**Water-soluble vitamins in ileal luminal contents of control-fed female C57BL/6 mice**

Female C57BL/6 mice ate an isocaloric control diet for three weeks and were sampled at six weeks of age. The luminal contents at the end of the ileum were collected and a targeted panel of B vitamins was quantified by LC-MS with pure standards. Vitamins in the gut lumen come from the diet, from host secretions and from synthesis by gut bacteria, and they are depleted by host absorption.

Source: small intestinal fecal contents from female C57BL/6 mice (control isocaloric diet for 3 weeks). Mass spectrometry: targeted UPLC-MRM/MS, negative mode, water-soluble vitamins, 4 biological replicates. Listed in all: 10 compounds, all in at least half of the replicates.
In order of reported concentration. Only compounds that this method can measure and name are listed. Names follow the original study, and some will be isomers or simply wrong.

  Thiamine
  Nicotinamide
  Pantothenic acid
  Pyridoxamine
  Riboflavin
  Biotin
  Pyridoxine
  Pyridoxal
  Pyridoxal phosphate
  Vitamin B12

Thiamine and nicotinamide lead the panel, with pantothenic acid next. Vitamin B6 is found mainly as pyridoxamine, with much less pyridoxine, pyridoxal and pyridoxal phosphate. They describe the intestinal contents and do not directly report the animals' own vitamin status.